Bacteroides thetaiotaomicron nuoH (NADH-quinone oxidoreductase subunit H)

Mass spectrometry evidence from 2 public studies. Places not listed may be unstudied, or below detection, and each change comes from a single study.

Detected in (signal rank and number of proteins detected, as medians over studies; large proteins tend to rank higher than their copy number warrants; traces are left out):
* cultured cells  no. 1500 of 2200 (1 study)

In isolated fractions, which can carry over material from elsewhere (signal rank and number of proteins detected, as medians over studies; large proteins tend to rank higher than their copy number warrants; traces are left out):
* cultured cells, membranes  no. 600 of 3200 (1 study)

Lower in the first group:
* BT1221 (G6PDH) deletion vs wild type — whole cells of Bacteroides thetaiotaomicron VPI-5482 — quantified only in wild type (n=6)